Title: Proteome of CHIP (STUB1) knockout versus wild-type human cancer cells under DMSO vehicle

A human cancer cell line lacking CHIP, encoded by STUB1, was compared with the wild-type line, both treated with DMSO vehicle. CHIP is a U-box E3 ubiquitin ligase that binds HSP70 and HSP90 through its TPR domain and ubiquitinates chaperone-bound client proteins, directing them to the proteasome.

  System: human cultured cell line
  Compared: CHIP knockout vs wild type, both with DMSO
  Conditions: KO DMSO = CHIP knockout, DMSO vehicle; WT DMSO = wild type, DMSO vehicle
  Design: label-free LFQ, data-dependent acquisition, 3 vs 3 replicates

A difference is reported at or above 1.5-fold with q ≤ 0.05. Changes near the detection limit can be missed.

Of 4281 proteins compared, 15 were higher and 31 lower in “KO DMSO” than in “WT DMSO”.

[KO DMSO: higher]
  Palladin (PALLD); 3.8×, q=0.02
  Pleckstrin homology domain-containing family F member 2 (PLEKHF2); 2.4×, q=0.003
  cAMP-dependent protein kinase type II-alpha regulatory subunit (PRKAR2A); 2.1×, q=0.01
  NSFL1 cofactor p47 (NSFL1C); 1.8×, q=0.004
  Proteasome inhibitor PI31 subunit (PSMF1); 1.7×, q=0.02
  Ubiquitin-like protein 3 (UBL3); 1.7×, q=0.05
  Ubiquitin-like protein ISG15 (ISG15); 1.7×, q=0.01
  Thymocyte nuclear protein 1 (THYN1); 1.7×, q=0.02
  Protein FAM162A (FAM162A); 1.6×, q=0.02
  Latexin (LXN); 1.6×, q=0.006
  Casein kinase II subunit alpha (CSNK2A1/CSNK2A3); 1.6×, q=0.002
  Peptidyl-prolyl cis-trans isomerase FKBP1A (FKBP1A); 1.5×, q=0.009
  Histone-binding protein RBBP4 (RBBP4); 1.5×, q=0.006
  Proliferating cell nuclear antigen (PCNA); 1.5×, q=0.003
  Ras-related protein Rap-2c (RAP2C); 1.5×, q=0.02

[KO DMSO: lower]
  E3 ubiquitin-protein ligase CHIP (STUB1); 110×, q=4e-05
  Cullin-4B (CUL4B); 11×, q=0.002
  A-kinase anchor protein 11 (AKAP11); 2.8×, q=0.02
  Macrophage-capping protein (CAPG); 2.4×, q=0.04
  Lysosome-associated membrane glycoprotein 2 (LAMP2); 2×, q=0.006
  Argininosuccinate synthase (ASS1); 1.9×, q=0.003
  Thymidine kinase, cytosolic (TK1); 1.9×, q=0.003
  Nuclear protein localization protein 4 homolog (NPLOC4); 1.8×, q=0.01
  Plastin-3 (PLS3); 1.8×, q=0.002
  Membrane-associated progesterone receptor component 1 (PGRMC1); 1.8×, q=0.002
  Probable ATP-dependent RNA helicase DDX41 (DDX41); 1.8×, q=0.03
  26S proteasome non-ATPase regulatory subunit 10 (PSMD10); 1.7×, q=0.006
  DDB1- and CUL4-associated factor 7 (DCAF7); 1.7×, q=0.03
  ADP/ATP translocase 2 (SLC25A5); 1.7×, q=0.01
  NADPH:adrenodoxin oxidoreductase, mitochondrial (FDXR); 1.7×, q=0.003
  Protein S100-A6 (S100A6); 1.7×, q=0.008
  Apoptosis-inducing factor 1, mitochondrial (AIFM1); 1.7×, q=0.002
  ER membrane protein complex subunit 8 (EMC8); 1.7×, q=0.02
  Radixin (RDX); 1.7×, q=0.005
  Na(+)/H(+) exchange regulatory cofactor NHE-RF1 (NHERF1); 1.7×, q=0.02
  RNA-binding protein FXR1 (FXR1); 1.7×, q=0.003
  Hypoxanthine-guanine phosphoribosyltransferase (HPRT1); 1.7×, q=0.002
  L-xylulose reductase (DCXR); 1.6×, q=0.003
  Protein disulfide-isomerase (P4HB); 1.6×, q=0.002
  Peroxisomal acyl-coenzyme A oxidase 1 (ACOX1); 1.6×, q=0.05
  17S U2 SnRNP complex component HTATSF1 (HTATSF1); 1.6×, q=0.009
  Septin-9 (SEPTIN9); 1.6×, q=0.003
  Cellular retinoic acid-binding protein 2 (CRABP2); 1.6×, q=0.02
  Importin subunit alpha-1 (KPNA2); 1.5×, q=0.02
  Heterogeneous nuclear ribonucleoprotein H2 (HNRNPH2); 1.5×, q=0.05
  Epoxide hydrolase 1 (EPHX1); 1.5×, q=0.01

STUB1 itself shows by far the largest drop, which confirms the knockout. Apart from CUL4B and palladin, most other differences are under threefold. If the knockout line derives from a single clone, some of these differences may reflect clonal variation rather than loss of CHIP.